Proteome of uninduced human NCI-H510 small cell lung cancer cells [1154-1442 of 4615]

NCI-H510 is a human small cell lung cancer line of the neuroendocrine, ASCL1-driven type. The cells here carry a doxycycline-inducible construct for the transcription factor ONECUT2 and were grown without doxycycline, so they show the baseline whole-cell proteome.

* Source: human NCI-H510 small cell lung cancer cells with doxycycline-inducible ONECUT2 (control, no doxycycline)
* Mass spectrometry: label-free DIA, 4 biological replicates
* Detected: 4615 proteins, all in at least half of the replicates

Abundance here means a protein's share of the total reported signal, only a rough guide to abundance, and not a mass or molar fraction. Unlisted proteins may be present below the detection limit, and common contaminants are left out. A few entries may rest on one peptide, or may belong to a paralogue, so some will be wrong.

Rank,Gene,Name,Abundance (ppm)
1154,RFC1,Replication factor C subunit 1,100
1155,PROX1,Prospero homeobox protein 1,100
1156,MPST,3-mercaptopyruvate sulfurtransferase,100
1157,RPS26,Small ribosomal subunit protein eS26,100
1158,ATP6V0D1,V-type proton ATPase subunit d 1,100
1159,AQR,RNA helicase aquarius,100
1160,RER1,Protein RER1,100
1161,TIMM9,Mitochondrial import inner membrane translocase subunit Tim9,100
1162,MRPL24,Large ribosomal subunit protein uL24m,100
1163,KIF11,Kinesin-like protein KIF11,100
1164,ATP6V1H,V-type proton ATPase subunit H,100
1165,MRPL2,Large ribosomal subunit protein uL2m,100
1166,ARGLU1,Arginine and glutamate-rich protein 1,100
1167,EXOSC1,Exosome complex component CSL4,100
1168,DR1,Protein Dr1,100
1169,RPL37A,Large ribosomal subunit protein eL43,100
1170,PDAP1,28 kDa heat- and acid-stable phosphoprotein,100
1171,FN3KRP,Ketosamine-3-kinase,100
1172,NDUFS6,"NADH dehydrogenase [ubiquinone] iron-sulfur protein 6, mitochondrial",100
1173,OCIAD2,OCIA domain-containing protein 2,100
1174,L1RE1,LINE-1 retrotransposable element ORF1 protein,100
1175,AHCYL1,S-adenosylhomocysteine hydrolase-like protein 1,100
1176,MRPL49,Large ribosomal subunit protein mL49,100
1177,DDX52,Probable ATP-dependent RNA helicase DDX52,100
1178,GRHPR,Glyoxylate reductase/hydroxypyruvate reductase,100
1179,STT3B,Dolichyl-diphosphooligosaccharide--protein glycosyltransferase subunit STT3B,100
1180,MSH2,DNA mismatch repair protein Msh2,100
1181,CDK4,Cyclin-dependent kinase 4,100
1182,POLD2,DNA polymerase delta subunit 2,100
1183,DRAP1,Dr1-associated corepressor,100
1184,TMSB15A/TMSB15B,Thymosin beta-15A,100
1185,COX7C,"Cytochrome c oxidase subunit 7C, mitochondrial",99
1186,LSM7,U6 snRNA-associated Sm-like protein LSm7,99
1187,H3-3A,Histone H3.3,99
1188,CHAF1B,Chromatin assembly factor 1 subunit B,99
1189,GGCT,Gamma-glutamylcyclotransferase,99
1190,SCGN,Secretagogin,98
1191,RPS27,Small ribosomal subunit protein eS27,98
1192,NENF,Neudesin,98
1193,CSK,Tyrosine-protein kinase CSK,98
1194,ZC3H18,Zinc finger CCCH domain-containing protein 18,98
1195,F11R,Junctional adhesion molecule A,97
1196,NUDT1,Oxidized purine nucleoside triphosphate hydrolase,97
1197,UBR5,E3 ubiquitin-protein ligase UBR5,97
1198,MRPL19,Large ribosomal subunit protein bL19m,97
1199,NDUFS5,NADH dehydrogenase [ubiquinone] iron-sulfur protein 5,97
1200,ATP6V1G1,V-type proton ATPase subunit G 1,96
1201,LONP1,"Lon protease homolog, mitochondrial",96
1202,THOP1,Thimet oligopeptidase,96
1203,CWC15,Spliceosome-associated protein CWC15 homolog,96
1204,TM9SF2,Transmembrane 9 superfamily member 2,96
1205,SPTBN1,"Spectrin beta chain, non-erythrocytic 1",96
1206,MRPS7,Small ribosomal subunit protein uS7m,96
1207,ISG15,Ubiquitin-like protein ISG15,96
1208,FARSB,Phenylalanine--tRNA ligase beta subunit,96
1209,FAF2,FAS-associated factor 2,96
1210,RBM17,Splicing factor 45,95
1211,PEX14,Peroxisomal membrane protein PEX14,95
1212,RAB8A,Ras-related protein Rab-8A,95
1213,BCAM,Basal cell adhesion molecule,95
1214,HSPA13,Heat shock 70 kDa protein 13,95
1215,INTS1,Integrator complex subunit 1,95
1216,MMAB,Corrinoid adenosyltransferase MMAB,95
1217,IPO5,Importin-5,94
1218,NAA50,N-alpha-acetyltransferase 50,94
1219,GTF3C5,General transcription factor 3C polypeptide 5,94
1220,NDUFA11,NADH dehydrogenase [ubiquinone] 1 alpha subcomplex subunit 11,94
1221,MRPS9,Small ribosomal subunit protein uS9m,94
1222,MPDZ,Multiple PDZ domain protein,93
1223,ESRP1,Epithelial splicing regulatory protein 1,93
1224,MAPK13,Mitogen-activated protein kinase 13,93
1225,C8orf82,UPF0598 protein C8orf82,93
1226,PSME3,Proteasome activator complex subunit 3,93
1227,BEND3,BEN domain-containing protein 3,93
1228,RNMT,mRNA cap guanine-N(7) methyltransferase,92
1229,PFDN1,Prefoldin subunit 1,92
1230,MRPL53,Large ribosomal subunit protein mL53,92
1231,MTX2,Metaxin-2,92
1232,TFAM,"Transcription factor A, mitochondrial",92
1233,PYCR1,"Pyrroline-5-carboxylate reductase 1, mitochondrial",92
1234,COQ9,"Ubiquinone biosynthesis protein COQ9, mitochondrial",92
1235,KCTD12,BTB/POZ domain-containing protein KCTD12,92
1236,MRPL50,Large ribosomal subunit protein mL50,92
1237,PSMD3,26S proteasome non-ATPase regulatory subunit 3,92
1238,BZW2,eIF5-mimic protein 1,92
1239,TMEM201,Transmembrane protein 201,92
1240,HSPA4L,Heat shock 70 kDa protein 4L,92
1241,ACOT9,"Acyl-coenzyme A thioesterase 9, mitochondrial",92
1242,PRPF3,U4/U6 small nuclear ribonucleoprotein Prp3,91
1243,PITHD1,PITH domain-containing protein 1,91
1244,RAB3GAP2,Rab3 GTPase-activating protein non-catalytic subunit,91
1245,MRPS2,Small ribosomal subunit protein uS2m,91
1246,THOC5,THO complex subunit 5,90
1247,ILVBL,2-hydroxyacyl-CoA lyase 2,90
1248,HMGCL,"Hydroxymethylglutaryl-CoA lyase, mitochondrial",90
1249,CLUH,Clustered mitochondria protein homolog,90
1250,CRABP1,Cellular retinoic acid-binding protein 1,89
1251,MCCC1,"Methylcrotonoyl-CoA carboxylase subunit alpha, mitochondrial",89
1252,CLASP1,CLIP-associating protein 1,89
1253,EIF4B,Eukaryotic translation initiation factor 4B,89
1254,CAPZB,F-actin-capping protein subunit beta,89
1255,NOSIP,Nitric oxide synthase-interacting protein,89
1256,MRPL44,Large ribosomal subunit protein mL44,88
1257,IST1,IST1 homolog,88
1258,RNF20,E3 ubiquitin-protein ligase BRE1A,88
1259,CTBP1,C-terminal-binding protein 1,88
1260,UBE4B,Ubiquitin conjugation factor E4 B,88
1261,TJP2,Tight junction protein 2,88
1262,GAPVD1,GTPase-activating protein and VPS9 domain-containing protein 1,88
1263,ARPC5L,Actin-related protein 2/3 complex subunit 5-like protein,88
1264,NUP50,Nuclear pore complex protein Nup50,88
1265,LSG1,Large subunit GTPase 1 homolog,88
1266,CENPB,Major centromere autoantigen B,88
1267,TPM4,Tropomyosin alpha-4 chain,87
1268,SSX1,Protein SSX1,87
1269,GSTM3,Glutathione S-transferase Mu 3,87
1270,BTF3L4,Transcription factor BTF3 homolog 4,87
1271,TIMM8A,Mitochondrial import inner membrane translocase subunit Tim8 A,87
1272,TPM3,Tropomyosin alpha-3 chain,87
1273,ZRANB2,Zinc finger Ran-binding domain-containing protein 2,86
1274,PSMG1,Proteasome assembly chaperone 1,86
1275,SYNGR2,Synaptogyrin-2,86
1276,TSPO,Translocator protein,85
1277,KPNA4,Importin subunit alpha-3,85
1278,OCIAD1,OCIA domain-containing protein 1,85
1279,HAGH,"Hydroxyacylglutathione hydrolase, mitochondrial",85
1280,GPHN,Gephyrin,85
1281,COIL,Coilin,85
1282,VAT1,Synaptic vesicle membrane protein VAT-1 homolog,85
1283,UTP6,U3 small nucleolar RNA-associated protein 6 homolog,85
1284,CBX8,Chromobox protein homolog 8,85
1285,KNOP1,Lysine-rich nucleolar protein 1,85
1286,POLR2C,DNA-directed RNA polymerase II subunit RPB3,84
1287,RARS1,"Arginine--tRNA ligase, cytoplasmic",84
1288,APOO,MICOS complex subunit MIC26,84
1289,PLAA,Phospholipase A-2-activating protein,84
1290,SEC62,Translocation protein SEC62,84
1291,DDOST,Dolichyl-diphosphooligosaccharide--protein glycosyltransferase 48 kDa subunit,84
1292,PRCP,Lysosomal Pro-X carboxypeptidase,84
1293,EHMT2,Histone-lysine N-methyltransferase EHMT2,84
1294,PLPBP,Pyridoxal phosphate homeostasis protein,84
1295,INSM1,Insulinoma-associated protein 1,84
1296,ABCF3,ATP-binding cassette sub-family F member 3,84
1297,GOLGA2,Golgin subfamily A member 2,84
1298,SCAMP2,Secretory carrier-associated membrane protein 2,83
1299,DCPS,m7GpppX diphosphatase,83
1300,EDN3,Endothelin-3,83
1301,ARID2,AT-rich interactive domain-containing protein 2,83
1302,TEX10,Testis-expressed protein 10,83
1303,SEPTIN11,Septin-11,83
1304,TES,Testin,83
1305,SPOUT1,28S rRNA (uridine-N(3))-methyltransferase,83
1306,NDUFA2,NADH dehydrogenase [ubiquinone] 1 alpha subcomplex subunit 2,83
1307,EXOSC5,Exosome complex component RRP46,83
1308,COA3,"Cytochrome c oxidase assembly factor 3 homolog, mitochondrial",83
1309,PPT1,Palmitoyl-protein thioesterase 1,83
1310,RPL31,Large ribosomal subunit protein eL31,83
1311,APPL1,DCC-interacting protein 13-alpha,83
1312,SEC61B,Protein transport protein Sec61 subunit beta,83
1313,MACROD1,ADP-ribose glycohydrolase MACROD1,83
1314,MRPS16,Small ribosomal subunit protein bS16m,82
1315,ZMYM2,Zinc finger MYM-type protein 2,82
1316,CARS1,"Cysteine--tRNA ligase, cytoplasmic",82
1317,KHDRBS3,"KH domain-containing, RNA-binding, signal transduction-associated protein 3",82
1318,TCEA1,Transcription elongation factor A protein 1,82
1319,NUP37,Nucleoporin Nup37,82
1320,GLG1,Golgi apparatus protein 1,82
1321,GRK2,Beta-adrenergic receptor kinase 1,82
1322,ZPR1,Zinc finger protein ZPR1,82
1323,NFS1,Cysteine desulfurase,82
1324,RRBP1,Ribosome-binding protein 1,81
1325,PREB,Guanine nucleotide-exchange factor SEC12,81
1326,GALK1,Galactokinase,81
1327,NRDC,Nardilysin,81
1328,WIZ,Protein Wiz,81
1329,PDCD10,Programmed cell death protein 10,81
1330,RELA,Transcription factor p65,81
1331,HSP90AB2P,Putative heat shock protein HSP 90-beta 2,81
1332,VAMP8,Vesicle-associated membrane protein 8,81
1333,FTH1,Ferritin heavy chain,81
1334,TSPAN3,Tetraspanin-3,80
1335,NUDCD2,NudC domain-containing protein 2,80
1336,SEC61G,Protein transport protein Sec61 subunit gamma,80
1337,RHEB,GTP-binding protein Rheb,80
1338,ABCF2,ATP-binding cassette sub-family F member 2,80
1339,AP3B1,AP-3 complex subunit beta-1,79
1340,CTDSPL2,CTD small phosphatase-like protein 2,79
1341,STRN3,Striatin-3,79
1342,TSEN34,tRNA-splicing endonuclease subunit Sen34,79
1343,ALDH1A1,Aldehyde dehydrogenase 1A1,79
1344,FAM50A,Protein FAM50A,79
1345,PGAM5,"Serine/threonine-protein phosphatase PGAM5, mitochondrial",79
1346,DPM1,Dolichol-phosphate mannosyltransferase subunit 1,78
1347,MAGOHB,Protein mago nashi homolog 2,78
1348,RPS6KA3,Ribosomal protein S6 kinase alpha-3,78
1349,RHOA,Transforming protein RhoA,78
1350,ARFGAP3,ADP-ribosylation factor GTPase-activating protein 3,78
1351,HEBP1,Heme-binding protein 1,78
1352,ACO1,Cytoplasmic aconitate hydratase,78
1353,TKFC,Triokinase/FMN cyclase,78
1354,MRPL16,Large ribosomal subunit protein uL16m,78
1355,SCPEP1,Retinoid-inducible serine carboxypeptidase,78
1356,SEPHS2,"Selenide, water dikinase 2",77
1357,MAPRE2,Microtubule-associated protein RP/EB family member 2,77
1358,RRM2,Ribonucleoside-diphosphate reductase subunit M2,77
1359,DCK,Deoxycytidine kinase,77
1360,DNAJA1,DnaJ homolog subfamily A member 1,77
1361,PSMD2,26S proteasome non-ATPase regulatory subunit 2,77
1362,SUPV3L1,"ATP-dependent RNA helicase SUPV3L1, mitochondrial",77
1363,RPN2,Dolichyl-diphosphooligosaccharide--protein glycosyltransferase subunit 2,77
1364,FDPS,Farnesyl pyrophosphate synthase,77
1365,HSPA14,Heat shock 70 kDa protein 14,77
1366,UQCRH,"Cytochrome b-c1 complex subunit 6, mitochondrial",77
1367,GLB1,Beta-galactosidase,77
1368,DYNC1LI1,Cytoplasmic dynein 1 light intermediate chain 1,77
1369,TRIR,Telomerase RNA component interacting RNase,77
1370,PNO1,RNA-binding protein PNO1,76
1371,POLR1A,DNA-directed RNA polymerase I subunit RPA1,76
1372,EPDR1,Mammalian ependymin-related protein 1,76
1373,MRPL9,Large ribosomal subunit protein bL9m,76
1374,FKBP10,Peptidyl-prolyl cis-trans isomerase FKBP10,76
1375,OSTC,Oligosaccharyltransferase complex subunit OSTC,76
1376,COPS3,COP9 signalosome complex subunit 3,76
1377,IMP3,U3 small nucleolar ribonucleoprotein protein IMP3,76
1378,RO60,RNA-binding protein RO60,76
1379,COPS2,COP9 signalosome complex subunit 2,76
1380,SLC25A4,ADP/ATP translocase 1,76
1381,TMEM258,Dolichyl-diphosphooligosaccharide--protein glycosyltransferase subunit TMEM258,76
1382,MPHOSPH10,U3 small nucleolar ribonucleoprotein protein MPP10,75
1383,CUL5,Cullin-5,75
1384,FASTKD5,"FAST kinase domain-containing protein 5, mitochondrial",75
1385,SLK,STE20-like serine/threonine-protein kinase,75
1386,FDX1,"Adrenodoxin, mitochondrial",75
1387,CDKN2AIP,CDKN2A-interacting protein,75
1388,ARF4,ADP-ribosylation factor 4,75
1389,SPEN,Msx2-interacting protein,74
1390,AVL9,Late secretory pathway protein AVL9 homolog,74
1391,CCDC6,Coiled-coil domain-containing protein 6,74
1392,ACTR2,Actin-related protein 2,74
1393,ZC3H11A,Zinc finger CCCH domain-containing protein 11A,74
1394,POLE,DNA polymerase epsilon catalytic subunit A,74
1395,TRIM28,Transcription intermediary factor 1-beta,74
1396,VAMP3,Vesicle-associated membrane protein 3,74
1397,TUBB2A,Tubulin beta-2A chain,74
1398,GNG12,Guanine nucleotide-binding protein G(I)/G(S)/G(O) subunit gamma-12,74
1399,ALDH5A1,"Succinate-semialdehyde dehydrogenase, mitochondrial",73
1400,MED17,Mediator of RNA polymerase II transcription subunit 17,73
1401,CDC42,Cell division control protein 42 homolog,73
1402,PLRG1,Pleiotropic regulator 1,73
1403,ASNS,Asparagine synthetase [glutamine-hydrolyzing],73
1404,EBP,"3-beta-hydroxysteroid-Delta(8),Delta(7)-isomerase",73
1405,BLVRB,Flavin reductase (NADPH),73
1406,CAMK1D,Calcium/calmodulin-dependent protein kinase type 1D,72
1407,MRPS27,Small ribosomal subunit protein mS27,72
1408,G6PD,Glucose-6-phosphate 1-dehydrogenase,72
1409,TOMM34,Mitochondrial import receptor subunit TOM34,72
1410,NOL9,Polynucleotide 5'-hydroxyl-kinase NOL9,72
1411,EXD2,Exonuclease 3'-5' domain-containing protein 2,72
1412,PRPF38A,Pre-mRNA-splicing factor 38A,72
1413,HNRNPK,Heterogeneous nuclear ribonucleoprotein K,72
1414,AHCTF1,Protein ELYS,72
1415,CC2D1A,Coiled-coil and C2 domain-containing protein 1A,72
1416,STX7,Syntaxin-7,72
1417,PBK,Lymphokine-activated killer T-cell-originated protein kinase,71
1418,CARHSP1,Calcium-regulated heat-stable protein 1,71
1419,EPM2AIP1,EPM2A-interacting protein 1,71
1420,RBPJ,Recombining binding protein suppressor of hairless,71
1421,UBR7,Putative E3 ubiquitin-protein ligase UBR7,71
1422,LSM14A,Protein LSM14 homolog A,71
1423,C1orf122,Uncharacterized protein C1orf122,71
1424,AAMP,Angio-associated migratory cell protein,71
1425,WDR46,WD repeat-containing protein 46,71
1426,SELENOH,Selenoprotein H,71
1427,TRAPPC4,Trafficking protein particle complex subunit 4,70
1428,TXN,Thioredoxin,70
1429,PCDHGB3,Protocadherin gamma-B3,70
1430,NIFK,MKI67 FHA domain-interacting nucleolar phosphoprotein,70
1431,WDHD1,WD repeat and HMG-box DNA-binding protein 1,70
1432,PSMF1,Proteasome inhibitor PI31 subunit,70
1433,PSMD4,26S proteasome non-ATPase regulatory subunit 4,70
1434,TOMM20,Mitochondrial import receptor subunit TOM20 homolog,70
1435,GRWD1,Glutamate-rich WD repeat-containing protein 1,70
1436,RAVER1,Ribonucleoprotein PTB-binding 1,70
1437,CKMT1A,"Creatine kinase U-type, mitochondrial",70
1438,C9orf78,Splicing factor C9orf78,69
1439,THOC7,THO complex subunit 7,69
1440,ARF3/ARF1,ADP-ribosylation factor 3,69
1441,DHX30,ATP-dependent RNA helicase DHX30,69
1442,TBL1XR1,F-box-like/WD repeat-containing protein TBL1XR1,69